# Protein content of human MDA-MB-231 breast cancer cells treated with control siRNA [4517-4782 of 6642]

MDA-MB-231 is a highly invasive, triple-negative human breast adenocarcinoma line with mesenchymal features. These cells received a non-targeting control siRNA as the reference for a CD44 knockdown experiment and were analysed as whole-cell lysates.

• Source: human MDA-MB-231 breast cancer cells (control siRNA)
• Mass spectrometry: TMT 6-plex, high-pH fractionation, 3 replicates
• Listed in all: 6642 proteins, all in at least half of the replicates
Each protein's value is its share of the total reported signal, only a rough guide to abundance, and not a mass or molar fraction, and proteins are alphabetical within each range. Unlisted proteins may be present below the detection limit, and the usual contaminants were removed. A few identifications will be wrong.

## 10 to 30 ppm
{"Gene": "ABHD6", "Accession": "Q9BV23", "Protein": "Monoacylglycerol lipase ABHD6"}
{"Gene": "ACYP1", "Accession": "G3V2U7", "Protein": "Acylphosphatase"}
{"Gene": "ADI1", "Accession": "Q9BV57", "Protein": "Acireductone dioxygenase"}
{"Gene": "AFF4", "Accession": "Q9UHB7", "Protein": "AF4/FMR2 family member 4"}
{"Gene": "AGO1", "Accession": "Q9UL18", "Protein": "Protein argonaute-1"}
{"Gene": "AGPAT1", "Accession": "Q99943", "Protein": "1-acyl-sn-glycerol-3-phosphate acyltransferase alpha"}
{"Gene": "AGPAT2", "Accession": "O15120", "Protein": "1-acyl-sn-glycerol-3-phosphate acyltransferase beta"}
{"Gene": "AGRN", "Accession": "O00468", "Protein": "Agrin"}
{"Gene": "ALAD", "Accession": "P13716", "Protein": "Delta-aminolevulinic acid dehydratase"}
{"Gene": "ANK2", "Accession": "Q01484", "Protein": "Ankyrin-2"}
{"Gene": "ANKMY2", "Accession": "Q8IV38", "Protein": "Ankyrin repeat and MYND domain-containing protein 2"}
{"Gene": "ANKRD52", "Accession": "Q8NB46", "Protein": "Serine/threonine-protein phosphatase 6 regulatory ankyrin repeat subunit C"}
{"Gene": "ARL8A", "Accession": "Q96BM9", "Protein": "ADP-ribosylation factor-like protein 8A"}
{"Gene": "ARMCX1", "Accession": "Q9P291", "Protein": "Armadillo repeat-containing X-linked protein 1"}
{"Gene": "ATAD3B", "Accession": "Q5T9A4", "Protein": "ATPase family AAA domain-containing protein 3B"}
{"Gene": "ATAT1", "Accession": "Q5SQI0", "Protein": "Alpha-tubulin N-acetyltransferase 1"}
{"Gene": "ATXN7L3B", "Accession": "Q96GX2", "Protein": "Ataxin-7-like protein 3B"}
{"Gene": "B4E1Z4", "Accession": "B4E1Z4", "Protein": "Complement C2"}
{"Gene": "BACC1", "Accession": "Q8IXM2", "Protein": "BPTF-associated chromatin complex component 1"}
{"Gene": "BAD", "Accession": "Q92934", "Protein": "Bcl2-associated agonist of cell death"}
{"Gene": "BAP1", "Accession": "Q92560", "Protein": "Ubiquitin carboxyl-terminal hydrolase BAP1"}
{"Gene": "BCL10", "Accession": "O95999", "Protein": "B-cell lymphoma/leukemia 10"}
{"Gene": "BCL2L12", "Accession": "Q9HB09", "Protein": "Bcl-2-like protein 12"}
{"Gene": "C11orf98", "Accession": "E9PRG8", "Protein": "Uncharacterized protein C11orf98"}
{"Gene": "C12orf43", "Accession": "F5H7W8", "Protein": "Protein CUSTOS"}
{"Gene": "C16orf62", "Accession": "E7EWW0", "Protein": "UPF0505 protein C16orf62"}
{"Gene": "C1GALT1", "Accession": "Q9NS00", "Protein": "Glycoprotein-N-acetylgalactosamine 3-beta-galactosyltransferase 1"}
{"Gene": "C2orf49", "Accession": "Q9BVC5", "Protein": "Ashwin"}
{"Gene": "CACUL1", "Accession": "Q86Y37", "Protein": "CDK2-associated and cullin domain-containing protein 1"}
{"Gene": "CCDC127", "Accession": "Q96BQ5", "Protein": "Coiled-coil domain-containing protein 127"}
{"Gene": "CCDC134", "Accession": "Q9H6E4", "Protein": "Coiled-coil domain-containing protein 134"}
{"Gene": "CD40", "Accession": "P25942", "Protein": "Tumor necrosis factor receptor superfamily member 5"}
{"Gene": "CD46", "Accession": "P15529", "Protein": "Membrane cofactor protein"}
{"Gene": "CDC6", "Accession": "Q99741", "Protein": "Cell division control protein 6 homolog"}
{"Gene": "CEP44", "Accession": "Q9C0F1", "Protein": "Centrosomal protein of 44 kDa"}
{"Gene": "CHD3", "Accession": "Q12873", "Protein": "Chromodomain-helicase-DNA-binding protein 3"}
{"Gene": "CHD8", "Accession": "Q9HCK8", "Protein": "Chromodomain-helicase-DNA-binding protein 8"}
{"Gene": "CHST14", "Accession": "Q8NCH0", "Protein": "Carbohydrate sulfotransferase 14"}
{"Gene": "CLP1", "Accession": "E9PL17", "Protein": "Polyribonucleotide 5'-hydroxyl-kinase Clp1"}
{"Gene": "CMC2", "Accession": "Q9NRP2", "Protein": "COX assembly mitochondrial protein 2 homolog"}
{"Gene": "COMMD1", "Accession": "Q8N668", "Protein": "COMM domain-containing protein 1"}
{"Gene": "COMMD6", "Accession": "Q7Z4G1", "Protein": "COMM domain-containing protein 6"}
{"Gene": "COQ8A", "Accession": "Q8NI60", "Protein": "Atypical kinase COQ8A, mitochondrial"}
{"Gene": "CRYBG1", "Accession": "Q9Y4K1", "Protein": "Beta/gamma crystallin domain-containing protein 1"}
{"Gene": "CRYBG3", "Accession": "Q68DQ2", "Protein": "Very large A-kinase anchor protein"}
{"Gene": "CXADR", "Accession": "P78310", "Protein": "Coxsackievirus and adenovirus receptor"}
{"Gene": "CYBC1", "Accession": "Q9BQA9", "Protein": "Cytochrome b-245 chaperone 1"}
{"Gene": "CYLD", "Accession": "Q9NQC7", "Protein": "Ubiquitin carboxyl-terminal hydrolase CYLD"}
{"Gene": "DCUN1D3", "Accession": "Q8IWE4", "Protein": "DCN1-like protein 3"}
{"Gene": "DDX59", "Accession": "Q5T1V6", "Protein": "Probable ATP-dependent RNA helicase DDX59"}
{"Gene": "DENND10P1", "Accession": "Q6NSW5", "Protein": "Putative DENN domain-containing protein 10 B"}
{"Gene": "DENND1A", "Accession": "Q8TEH3", "Protein": "DENN domain-containing protein 1A"}
{"Gene": "DHCR24", "Accession": "Q15392", "Protein": "Delta(24)-sterol reductase"}
{"Gene": "DHRS13", "Accession": "Q6UX07", "Protein": "Dehydrogenase/reductase SDR family member 13"}
{"Gene": "DHTKD1", "Accession": "Q96HY7", "Protein": "2-oxoadipate dehydrogenase complex component E1"}
{"Gene": "DHX40", "Accession": "Q8IX18", "Protein": "Probable ATP-dependent RNA helicase DHX40"}
{"Gene": "DLG5", "Accession": "Q8TDM6", "Protein": "Disks large homolog 5"}
{"Gene": "DPM3", "Accession": "Q9P2X0", "Protein": "Dolichol-phosphate mannosyltransferase subunit 3"}
{"Gene": "DPP8", "Accession": "Q6V1X1", "Protein": "Dipeptidyl peptidase 8"}
{"Gene": "DTNBP1", "Accession": "Q96EV8", "Protein": "Dysbindin"}
{"Gene": "DYNLT1", "Accession": "P63172", "Protein": "Dynein light chain Tctex-type 1"}
{"Gene": "ECSIT", "Accession": "Q9BQ95", "Protein": "Evolutionarily conserved signaling intermediate in Toll pathway, mitochondrial"}
{"Gene": "EDIL3", "Accession": "O43854", "Protein": "EGF-like repeat and discoidin I-like domain-containing protein 3"}
{"Gene": "ENPP4", "Accession": "Q9Y6X5", "Protein": "Bis(5'-adenosyl)-triphosphatase ENPP4"}
{"Gene": "EPB41L1", "Accession": "Q9H4G0", "Protein": "Band 4.1-like protein 1"}
{"Gene": "EPHB4", "Accession": "P54760", "Protein": "Ephrin type-B receptor 4"}
{"Gene": "ERF", "Accession": "P50548", "Protein": "ETS domain-containing transcription factor ERF"}
{"Gene": "ERGIC2", "Accession": "A0A087WU02", "Protein": "Endoplasmic reticulum-Golgi intermediate compartment protein 2"}
{"Gene": "FAM111B", "Accession": "Q6SJ93", "Protein": "Serine protease FAM111B"}
{"Gene": "FAM136A", "Accession": "E7EQY1", "Protein": "Protein FAM136A"}
{"Gene": "FAM213B", "Accession": "J3KPF5", "Protein": "Prostamide/prostaglandin F synthase"}
{"Gene": "FAM32A", "Accession": "Q9Y421", "Protein": "Protein FAM32A"}
{"Gene": "FAM76B", "Accession": "Q5HYJ3", "Protein": "Protein FAM76B"}
{"Gene": "FAM98C", "Accession": "Q17RN3", "Protein": "Protein FAM98C"}
{"Gene": "FITM2", "Accession": "Q8N6M3", "Protein": "Acyl-coenzyme A diphosphatase FITM2"}
{"Gene": "FKBP14", "Accession": "Q9NWM8", "Protein": "Peptidyl-prolyl cis-trans isomerase FKBP14"}
{"Gene": "FKBP7", "Accession": "Q9Y680", "Protein": "Peptidyl-prolyl cis-trans isomerase FKBP7"}
{"Gene": "FUCA2", "Accession": "Q9BTY2", "Protein": "Plasma alpha-L-fucosidase"}
{"Gene": "GABPB1", "Accession": "Q06547", "Protein": "GA-binding protein subunit beta-1"}
{"Gene": "GGPS1", "Accession": "O95749", "Protein": "Geranylgeranyl pyrophosphate synthase"}
{"Gene": "GLT8D1", "Accession": "Q68CQ7", "Protein": "Glycosyltransferase 8 domain-containing protein 1"}
{"Gene": "GNAI1", "Accession": "P63096", "Protein": "Guanine nucleotide-binding protein G(i) subunit alpha-1"}
{"Gene": "GOLGA1", "Accession": "Q92805", "Protein": "Golgin subfamily A member 1"}
{"Gene": "GOLGA5", "Accession": "Q8TBA6", "Protein": "Golgin subfamily A member 5"}
{"Gene": "GOLM2", "Accession": "Q6P4E1", "Protein": "Protein GOLM2"}
{"Gene": "GPN1", "Accession": "Q9HCN4", "Protein": "GPN-loop GTPase 1"}
{"Gene": "GRAMD1A", "Accession": "M0QZ12", "Protein": "GRAM domain-containing protein 1A"}
{"Gene": "GSK3B", "Accession": "P49841", "Protein": "Glycogen synthase kinase-3 beta"}
{"Gene": "GTF3C2", "Accession": "Q8WUA4", "Protein": "General transcription factor 3C polypeptide 2"}
{"Gene": "GTF3C3", "Accession": "Q9Y5Q9", "Protein": "General transcription factor 3C polypeptide 3"}
{"Gene": "GTF3C5", "Accession": "Q9Y5Q8", "Protein": "General transcription factor 3C polypeptide 5"}
{"Gene": "HDAC6", "Accession": "Q9UBN7", "Protein": "Protein deacetylase HDAC6"}
{"Gene": "HEATR5A", "Accession": "F5H619", "Protein": "HEAT repeat-containing protein 5A"}
{"Gene": "HMGCS1", "Accession": "Q01581", "Protein": "Hydroxymethylglutaryl-CoA synthase, cytoplasmic"}
{"Gene": "HPSE", "Accession": "Q9Y251", "Protein": "Heparanase"}
{"Gene": "IBA57", "Accession": "Q5T440", "Protein": "Iron-sulfur cluster assembly factor IBA57, mitochondrial"}
{"Gene": "IER3IP1", "Accession": "Q9Y5U9", "Protein": "Immediate early response 3-interacting protein 1"}
{"Gene": "IFI30", "Accession": "P13284", "Protein": "Gamma-interferon-inducible lysosomal thiol reductase"}
{"Gene": "IFT25", "Accession": "Q9Y547", "Protein": "Intraflagellar transport protein 25 homolog"}
{"Gene": "IGSF3", "Accession": "O75054", "Protein": "Immunoglobulin superfamily member 3"}
{"Gene": "IKBKE", "Accession": "Q14164", "Protein": "Inhibitor of nuclear factor kappa-B kinase subunit epsilon"}
{"Gene": "INPP5F", "Accession": "Q9Y2H2", "Protein": "Phosphatidylinositide phosphatase SAC2"}
{"Gene": "ISCA1", "Accession": "Q9BUE6", "Protein": "Iron-sulfur cluster assembly 1 homolog, mitochondrial"}
{"Gene": "ITPK1", "Accession": "Q13572", "Protein": "Inositol-tetrakisphosphate 1-kinase"}
{"Gene": "IVNS1ABP", "Accession": "Q9Y6Y0", "Protein": "Influenza virus NS1A-binding protein"}
{"Gene": "KATNA1", "Accession": "O75449", "Protein": "Katanin p60 ATPase-containing subunit A1"}
{"Gene": "KBTBD2", "Accession": "Q8IY47", "Protein": "Kelch repeat and BTB domain-containing protein 2"}
{"Gene": "KHNYN", "Accession": "O15037", "Protein": "Protein KHNYN"}
{"Gene": "KIAA1143", "Accession": "Q96AT1", "Protein": "Uncharacterized protein KIAA1143"}
{"Gene": "KIAA2013", "Accession": "Q8IYS2", "Protein": "Uncharacterized protein KIAA2013"}
{"Gene": "KIF13A", "Accession": "Q9H1H9", "Protein": "Kinesin-like protein KIF13A"}
{"Gene": "KIF1B", "Accession": "O60333", "Protein": "Kinesin-like protein KIF1B"}
{"Gene": "LAGE3", "Accession": "Q14657", "Protein": "EKC/KEOPS complex subunit LAGE3"}
{"Gene": "LIPA", "Accession": "P38571", "Protein": "Lysosomal acid lipase/cholesteryl ester hydrolase"}
{"Gene": "LIX1L", "Accession": "Q8IVB5", "Protein": "LIX1-like protein"}
{"Gene": "LPCAT2", "Accession": "Q7L5N7", "Protein": "Lysophosphatidylcholine acyltransferase 2"}
{"Gene": "LPIN2", "Accession": "Q92539", "Protein": "Phosphatidate phosphatase LPIN2"}
{"Gene": "LRRC14", "Accession": "Q15048", "Protein": "Leucine-rich repeat-containing protein 14"}
{"Gene": "LRRC41", "Accession": "Q15345", "Protein": "Leucine-rich repeat-containing protein 41"}
{"Gene": "LSM14A", "Accession": "Q8ND56", "Protein": "Protein LSM14 homolog A"}
{"Gene": "MAFG", "Accession": "O15525", "Protein": "Transcription factor MafG"}
{"Gene": "MARCHF5", "Accession": "Q9NX47", "Protein": "E3 ubiquitin-protein ligase MARCHF5"}
{"Gene": "MBD1", "Accession": "Q9UIS9", "Protein": "Methyl-CpG-binding domain protein 1"}
{"Gene": "MECR", "Accession": "Q9BV79", "Protein": "Enoyl-[acyl-carrier-protein] reductase, mitochondrial"}
{"Gene": "MED11", "Accession": "Q9P086", "Protein": "Mediator of RNA polymerase II transcription subunit 11"}
{"Gene": "MEMO1", "Accession": "Q9Y316", "Protein": "Protein MEMO1"}
{"Gene": "METTL16", "Accession": "Q86W50", "Protein": "RNA N(6)-adenosine-methyltransferase METTL16"}
{"Gene": "MGAT4B", "Accession": "Q9UQ53", "Protein": "Alpha-1,3-mannosyl-glycoprotein 4-beta-N-acetylglucosaminyltransferase B"}
{"Gene": "MIS18A", "Accession": "Q9NYP9", "Protein": "Protein Mis18-alpha"}
{"Gene": "MLF2", "Accession": "Q15773", "Protein": "Myeloid leukemia factor 2"}
{"Gene": "MRPL10", "Accession": "Q7Z7H8", "Protein": "Large ribosomal subunit protein uL10m"}
{"Gene": "MRPL18", "Accession": "Q9H0U6", "Protein": "Large ribosomal subunit protein uL18m"}
{"Gene": "MRPL23", "Accession": "A8MYK1", "Protein": "39S ribosomal protein L23, mitochondrial"}
{"Gene": "MRPL52", "Accession": "Q86TS9", "Protein": "Large ribosomal subunit protein mL52"}
{"Gene": "MRPS12", "Accession": "O15235", "Protein": "Small ribosomal subunit protein uS12m"}
{"Gene": "MT1G", "Accession": "P13640", "Protein": "Metallothionein-1G"}
{"Gene": "MTCL1", "Accession": "Q9Y4B5", "Protein": "Microtubule cross-linking factor 1"}
{"Gene": "MYH7B", "Accession": "A7E2Y1", "Protein": "Myosin-7B"}
{"Gene": "MYO10", "Accession": "Q9HD67", "Protein": "Unconventional myosin-X"}
{"Gene": "NAA30", "Accession": "Q147X3", "Protein": "N-alpha-acetyltransferase 30"}
{"Gene": "NAIP", "Accession": "Q13075", "Protein": "Baculoviral IAP repeat-containing protein 1"}
{"Gene": "NBEAL1", "Accession": "Q6ZS30", "Protein": "Neurobeachin-like protein 1"}
{"Gene": "NCAPD3", "Accession": "P42695", "Protein": "Condensin-2 complex subunit D3"}
{"Gene": "NCK2", "Accession": "O43639", "Protein": "Cytoplasmic protein NCK2"}
{"Gene": "NDUFAF3", "Accession": "Q9BU61", "Protein": "NADH dehydrogenase [ubiquinone] 1 alpha subcomplex assembly factor 3"}
{"Gene": "NDUFS5", "Accession": "O43920", "Protein": "NADH dehydrogenase [ubiquinone] iron-sulfur protein 5"}
{"Gene": "NDUFS6", "Accession": "O75380", "Protein": "NADH dehydrogenase [ubiquinone] iron-sulfur protein 6, mitochondrial"}
{"Gene": "NES", "Accession": "P48681", "Protein": "Nestin"}
{"Gene": "NFIX", "Accession": "Q14938", "Protein": "Nuclear factor 1 X-type"}
{"Gene": "NKAP", "Accession": "Q8N5F7", "Protein": "NF-kappa-B-activating protein"}
{"Gene": "NLRP2", "Accession": "Q9NX02", "Protein": "NACHT, LRR and PYD domains-containing protein 2"}
{"Gene": "NOL3", "Accession": "O60936", "Protein": "Nucleolar protein 3"}
{"Gene": "NVL", "Accession": "O15381", "Protein": "Nuclear valosin-containing protein-like"}
{"Gene": "OARD1", "Accession": "Q9Y530", "Protein": "ADP-ribose glycohydrolase OARD1"}
{"Gene": "OGFRL1", "Accession": "Q5TC84", "Protein": "Opioid growth factor receptor-like protein 1"}
{"Gene": "OSBPL2", "Accession": "Q9H1P3", "Protein": "Oxysterol-binding protein-related protein 2"}
{"Gene": "OSTM1", "Accession": "Q86WC4", "Protein": "Osteopetrosis-associated transmembrane protein 1"}
{"Gene": "OTUB2", "Accession": "Q96DC9", "Protein": "Ubiquitin thioesterase OTUB2"}
{"Gene": "PAXIP1", "Accession": "Q6ZW49", "Protein": "PAX-interacting protein 1"}
{"Gene": "PCGF6", "Accession": "Q9BYE7", "Protein": "Polycomb group RING finger protein 6"}
{"Gene": "PCLAF", "Accession": "Q15004", "Protein": "PCNA-associated factor"}
{"Gene": "PDCD4", "Accession": "Q53EL6", "Protein": "Programmed cell death protein 4"}
{"Gene": "PDRG1", "Accession": "Q9NUG6", "Protein": "p53 and DNA damage-regulated protein 1"}
{"Gene": "PDXP", "Accession": "Q96GD0", "Protein": "Chronophin"}
{"Gene": "PEX16", "Accession": "Q9Y5Y5", "Protein": "Peroxisomal membrane protein PEX16"}
{"Gene": "PGK2", "Accession": "P07205", "Protein": "Phosphoglycerate kinase 2"}
{"Gene": "PHKA1", "Accession": "A6NMN0", "Protein": "Phosphorylase b kinase regulatory subunit alpha, skeletal muscle isoform"}
{"Gene": "PHRF1", "Accession": "Q9P1Y6", "Protein": "PHD and RING finger domain-containing protein 1"}
{"Gene": "POLE4", "Accession": "Q9NR33", "Protein": "DNA polymerase epsilon subunit 4"}
{"Gene": "POMK", "Accession": "Q9H5K3", "Protein": "Protein O-mannose kinase"}
{"Gene": "POTEI", "Accession": "P0CG38", "Protein": "POTE ankyrin domain family member I"}
{"Gene": "PPP1R3D", "Accession": "O95685", "Protein": "Protein phosphatase 1 regulatory subunit 3D"}
{"Gene": "PRAG1", "Accession": "Q86YV5", "Protein": "Inactive tyrosine-protein kinase PRAG1"}
{"Gene": "PRCC", "Accession": "Q92733", "Protein": "Proline-rich protein PRCC"}
{"Gene": "PREPL", "Accession": "Q4J6C6", "Protein": "Prolyl endopeptidase-like"}
{"Gene": "PRPF18", "Accession": "Q99633", "Protein": "Pre-mRNA-splicing factor 18"}
{"Gene": "PRPF39", "Accession": "Q86UA1", "Protein": "Pre-mRNA-processing factor 39"}
{"Gene": "PRRC2B", "Accession": "Q5JSZ5", "Protein": "Protein PRRC2B"}
{"Gene": "PTK7", "Accession": "Q13308", "Protein": "Inactive tyrosine-protein kinase 7"}
{"Gene": "PTPMT1", "Accession": "Q8WUK0", "Protein": "Phosphatidylglycerophosphatase and protein-tyrosine phosphatase 1"}
{"Gene": "RAD9A", "Accession": "Q99638", "Protein": "Cell cycle checkpoint control protein RAD9A"}
{"Gene": "RAPGEF2", "Accession": "Q9Y4G8", "Protein": "Rap guanine nucleotide exchange factor 2"}
{"Gene": "RASA2", "Accession": "Q15283", "Protein": "Ras GTPase-activating protein 2"}
{"Gene": "RBCK1", "Accession": "Q9BYM8", "Protein": "RanBP-type and C3HC4-type zinc finger-containing protein 1"}
{"Gene": "RBMXL1", "Accession": "Q96E39", "Protein": "RNA binding motif protein, X-linked-like-1"}
{"Gene": "REPIN1", "Accession": "Q9BWE0", "Protein": "DNA-binding protein REPIN1"}
{"Gene": "RMC1", "Accession": "Q96DM3", "Protein": "Regulator of MON1-CCZ1 complex"}
{"Gene": "RP9", "Accession": "Q8TA86", "Protein": "Retinitis pigmentosa 9 protein"}
{"Gene": "RPAP1", "Accession": "Q9BWH6", "Protein": "RNA polymerase II-associated protein 1"}
{"Gene": "RPL22L1", "Accession": "H0Y8C2", "Protein": "60S ribosomal protein L22-like 1"}
{"Gene": "RPP40", "Accession": "O75818", "Protein": "Ribonuclease P protein subunit p40"}
{"Gene": "RPS29", "Accession": "P62273", "Protein": "Small ribosomal subunit protein uS14"}
{"Gene": "RSL24D1", "Accession": "Q9UHA3", "Protein": "Probable ribosome biogenesis protein RLP24"}
{"Gene": "RUNDC1", "Accession": "Q96C34", "Protein": "RUN domain-containing protein 1"}
{"Gene": "SAMD4A", "Accession": "Q9UPU9", "Protein": "Protein Smaug homolog 1"}
{"Gene": "SARDH", "Accession": "Q9UL12", "Protein": "Sarcosine dehydrogenase, mitochondrial"}
{"Gene": "SAT2", "Accession": "Q96F10", "Protein": "Thialysine N-epsilon-acetyltransferase"}
{"Gene": "SBF2", "Accession": "Q86WG5", "Protein": "Myotubularin-related protein 13"}
{"Gene": "SCOC", "Accession": "Q9UIL1", "Protein": "Short coiled-coil protein"}
{"Gene": "SEC14L2", "Accession": "O76054", "Protein": "SEC14-like protein 2"}
{"Gene": "SEMA4B", "Accession": "Q9NPR2", "Protein": "Semaphorin-4B"}
{"Gene": "SEMA7A", "Accession": "O75326", "Protein": "Semaphorin-7A"}
{"Gene": "SESN2", "Accession": "P58004", "Protein": "Sestrin-2"}
{"Gene": "SETDB1", "Accession": "Q15047", "Protein": "Histone-lysine N-methyltransferase SETDB1"}
{"Gene": "SFT2D3", "Accession": "Q587I9", "Protein": "Vesicle transport protein SFT2C"}
{"Gene": "SGPP1", "Accession": "Q9BX95", "Protein": "Sphingosine-1-phosphate phosphatase 1"}
{"Gene": "SGSH", "Accession": "P51688", "Protein": "N-sulphoglucosamine sulphohydrolase"}
{"Gene": "SHB", "Accession": "Q15464", "Protein": "SH2 domain-containing adapter protein B"}
{"Gene": "SIN3B", "Accession": "O75182", "Protein": "Paired amphipathic helix protein Sin3b"}
{"Gene": "SIRT3", "Accession": "Q9NTG7", "Protein": "NAD-dependent protein deacetylase sirtuin-3, mitochondrial"}
{"Gene": "SKA3", "Accession": "Q8IX90", "Protein": "Spindle and kinetochore-associated protein 3"}
{"Gene": "SLC25A30", "Accession": "Q5SVS4", "Protein": "Kidney mitochondrial carrier protein 1"}
{"Gene": "SLC30A7", "Accession": "Q8NEW0", "Protein": "Zinc transporter 7"}
{"Gene": "SLC35E1", "Accession": "Q96K37", "Protein": "Solute carrier family 35 member E1"}
{"Gene": "SLC38A10", "Accession": "Q9HBR0", "Protein": "Solute carrier family 38 member 10"}
{"Gene": "SLC4A7", "Accession": "Q9Y6M7", "Protein": "Sodium bicarbonate cotransporter 3"}
{"Gene": "SLC9A6", "Accession": "Q92581", "Protein": "Sodium/hydrogen exchanger 6"}
{"Gene": "SMARCD1", "Accession": "Q96GM5", "Protein": "SWI/SNF-related matrix-associated actin-dependent regulator of chromatin subfamily D member 1"}
{"Gene": "SMIM12", "Accession": "Q96EX1", "Protein": "Small integral membrane protein 12"}
{"Gene": "SMYD5", "Accession": "Q6GMV2", "Protein": "Protein-lysine N-trimethyltransferase SMYD5"}
{"Gene": "SNX33", "Accession": "Q8WV41", "Protein": "Sorting nexin-33"}
{"Gene": "SPATA20", "Accession": "Q8TB22", "Protein": "Spermatogenesis-associated protein 20"}
{"Gene": "SPRY4", "Accession": "Q9C004", "Protein": "Protein sprouty homolog 4"}
{"Gene": "STK33", "Accession": "Q9BYT3", "Protein": "Serine/threonine-protein kinase 33"}
{"Gene": "STRN", "Accession": "O43815", "Protein": "Striatin"}
{"Gene": "STS", "Accession": "P08842", "Protein": "Steryl-sulfatase"}
{"Gene": "STX16-NPEPL1", "Accession": "H3BU86", "Protein": "Protein STX16-NPEPL1"}
{"Gene": "TAX1BP3", "Accession": "O14907", "Protein": "Tax1-binding protein 3"}
{"Gene": "TBC1D10B", "Accession": "Q4KMP7", "Protein": "TBC1 domain family member 10B"}
{"Gene": "TBCEL", "Accession": "Q5QJ74", "Protein": "Tubulin-specific chaperone cofactor E-like protein"}
{"Gene": "TCEAL3", "Accession": "Q969E4", "Protein": "Transcription elongation factor A protein-like 3"}
{"Gene": "TCP11L1", "Accession": "E9PJ55", "Protein": "T-complex protein 11-like protein 1"}
{"Gene": "TDRP", "Accession": "Q86YL5", "Protein": "Testis development-related protein"}
{"Gene": "TFDP1", "Accession": "Q14186", "Protein": "Transcription factor Dp-1"}
{"Gene": "TMX4", "Accession": "Q9H1E5", "Protein": "Thioredoxin-related transmembrane protein 4"}
{"Gene": "TP53I3", "Accession": "Q53FA7", "Protein": "Quinone oxidoreductase PIG3"}
{"Gene": "TRAPPC10", "Accession": "P48553", "Protein": "Trafficking protein particle complex subunit 10"}
{"Gene": "TRIM21", "Accession": "P19474", "Protein": "E3 ubiquitin-protein ligase TRIM21"}
{"Gene": "TRIM27", "Accession": "P14373", "Protein": "Zinc finger protein RFP"}
{"Gene": "TRIM3", "Accession": "O75382", "Protein": "Tripartite motif-containing protein 3"}
{"Gene": "TRIT1", "Accession": "Q9H3H1", "Protein": "tRNA dimethylallyltransferase"}
{"Gene": "TSPAN4", "Accession": "J3KQ42", "Protein": "Tetraspanin"}
{"Gene": "TSR3", "Accession": "Q9UJK0", "Protein": "18S rRNA aminocarboxypropyltransferase"}
{"Gene": "TTC9C", "Accession": "Q8N5M4", "Protein": "Tetratricopeptide repeat protein 9C"}
{"Gene": "TTL", "Accession": "Q8NG68", "Protein": "Tubulin--tyrosine ligase"}
{"Gene": "TTPAL", "Accession": "Q9BTX7", "Protein": "Alpha-tocopherol transfer protein-like"}
{"Gene": "TUT4", "Accession": "Q5TAX3", "Protein": "Terminal uridylyltransferase 4"}
{"Gene": "UNC119B", "Accession": "A6NIH7", "Protein": "Protein unc-119 homolog B"}
{"Gene": "UQCC1", "Accession": "Q9NVA1", "Protein": "Ubiquinol-cytochrome c reductase complex assembly factor 1"}
{"Gene": "USP27X", "Accession": "A6NNY8", "Protein": "Ubiquitin carboxyl-terminal hydrolase 27"}
{"Gene": "USP32", "Accession": "Q8NFA0", "Protein": "Ubiquitin carboxyl-terminal hydrolase 32"}
{"Gene": "WAC", "Accession": "Q9BTA9", "Protein": "WW domain-containing adapter protein with coiled-coil"}
{"Gene": "WASF1", "Accession": "Q92558", "Protein": "Actin-binding protein WASF1"}
{"Gene": "WDSUB1", "Accession": "Q8N9V3", "Protein": "WD repeat, SAM and U-box domain-containing protein 1"}
{"Gene": "WEE1", "Accession": "P30291", "Protein": "Wee1-like protein kinase"}
{"Gene": "WIPF1", "Accession": "O43516", "Protein": "WAS/WASL-interacting protein family member 1"}
{"Gene": "WWP1", "Accession": "Q9H0M0", "Protein": "NEDD4-like E3 ubiquitin-protein ligase WWP1"}
{"Gene": "YIPF4", "Accession": "Q9BSR8", "Protein": "Protein YIPF4"}
{"Gene": "YOD1", "Accession": "Q5VVQ6", "Protein": "Ubiquitin thioesterase OTU1"}
{"Gene": "ZFAND6", "Accession": "Q6FIF0", "Protein": "AN1-type zinc finger protein 6"}
{"Gene": "ZFP36L1", "Accession": "Q07352", "Protein": "mRNA decay activator protein ZFP36L1"}
{"Gene": "ZGPAT", "Accession": "Q8N5A5", "Protein": "Zinc finger CCCH-type with G patch domain-containing protein"}
{"Gene": "ZMIZ1", "Accession": "Q9ULJ6", "Protein": "Zinc finger MIZ domain-containing protein 1"}
{"Gene": "ZNF346", "Accession": "Q9UL40", "Protein": "Zinc finger protein 346"}
{"Gene": "ZNF512B", "Accession": "Q96KM6", "Protein": "Zinc finger protein 512B"}
{"Gene": "ZNF687", "Accession": "Q8N1G0", "Protein": "Zinc finger protein 687"}